Macaca mulatta LOC694593 (phosphopyruvate hydratase) [F7HMT2]

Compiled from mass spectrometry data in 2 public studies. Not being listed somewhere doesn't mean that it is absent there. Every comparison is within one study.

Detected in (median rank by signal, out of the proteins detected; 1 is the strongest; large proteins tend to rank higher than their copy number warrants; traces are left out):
- entorhinal cortex; rank 60 of 1300 (1 study)
- primary visual cortex; rank 62 of 1200 (1 study)
- dorsolateral prefrontal cortex; rank 84 of 1100 (1 study)

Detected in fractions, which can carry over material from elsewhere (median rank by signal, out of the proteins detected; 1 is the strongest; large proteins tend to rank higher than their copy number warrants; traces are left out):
- prefrontal cortex, heat-stable fraction; rank 270 of 1200 (1 study)